## Arabidopsis thaliana OEP37 (Outer envelope pore protein 37, chloroplastic)

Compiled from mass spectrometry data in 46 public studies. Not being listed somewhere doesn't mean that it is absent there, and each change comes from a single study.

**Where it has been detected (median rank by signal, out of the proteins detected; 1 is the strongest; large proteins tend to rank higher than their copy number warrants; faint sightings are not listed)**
dry seed — #630 of 2800 (1 study)
cultured cells — #740 of 3500 (3 studies, 560 to 2900)
seed — #1100 of 7800 (1 study)
seedling — #1500 of 4300 (15 studies, middle half 1200 to 1800)
shoot — #1700 of 4400 (5 studies, 1400 to 3500)
leaf epidermis (Arabidopsis thaliana with Fusarium graminearum) — #1600 of 3600 (1 study)
root — #2100 of 6200 (4 studies, 920 to 2600)
cell suspension culture — #1900 of 4800 (1 study)
leaf — #1500 of 2800 (8 studies, middle half 1200 to 1800)
leaf epidermis — #1700 of 3700 (1 study)
whole plant — #2000 of 4600 (5 studies, 1200 to 3300)
seedling (Arabidopsis thaliana with Actinacidiphila bryophytorum) — #1600 of 2400 (1 study)

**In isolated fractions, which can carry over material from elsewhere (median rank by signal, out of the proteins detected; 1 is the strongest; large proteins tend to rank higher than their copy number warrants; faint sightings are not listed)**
seed, polysomes — #490 of 5300 (1 study)
inflorescence, nuclei-enriched extract — #740 of 3200 (1 study)
root, plasma membrane — #900 of 4800 (1 study)
chloroplasts — #1000 of 3700 (1 study)
seed, monosomes — #1500 of 6300 (1 study)

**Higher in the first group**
leaves of 28-day-old Arabidopsis thaliana plants | pNHP2 line vs wild type | 1.5-fold (n=3)
whole seedlings of Arabidopsis thaliana Col-0 grown 3 days in the dark | 24 h white light vs 0 h (etiolated) | 2.1-fold (n=3)
whole seedlings of Arabidopsis thaliana Col-0 grown 3 days in the dark | 48 h white light vs 0 h (etiolated) | 2.7-fold (n=3)
whole seedlings of Arabidopsis thaliana Col-0 grown 3 days in the dark | 72 h white light vs 0 h (etiolated) | 3-fold (n=3)
whole seedlings of Arabidopsis thaliana Col-0 grown 3 days in the dark | 96 h white light vs 0 h (etiolated) | 3.2-fold (n=3)
Arabidopsis thaliana plants | nitrogen starvation vs control with nitrogen, in atg5 knockout | 1.5-fold (n=4)

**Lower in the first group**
6-day-old Arabidopsis thaliana Col-0 seedlings | lincomycin vs untreated, in Col-0 | 1.8-fold (n=3)
Arabidopsis thaliana Col-0 plants | carbon starvation vs control with carbon | 3.3-fold (n=4)
Arabidopsis thaliana Col-0 plants | nitrogen starvation vs control with nitrogen | 3-fold (n=4)
Arabidopsis thaliana plants | carbon starvation vs control with carbon, in atg5 knockout | 1.9-fold (n=4)
Arabidopsis thaliana plants | carbon starvation vs control with carbon, in atg8 nine-gene mutant | 13-fold (n=4)

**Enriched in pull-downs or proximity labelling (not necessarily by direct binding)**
streptavidin pull-downs from Arabidopsis thaliana seedlings expressing RGA-TurboID vs streptavidin pull-downs from Arabidopsis thaliana seedlings expressing GFP-TurboID | RGA-TurboID pull-down vs GFP-TurboID control | quantified only in RGA-TurboID (n=3)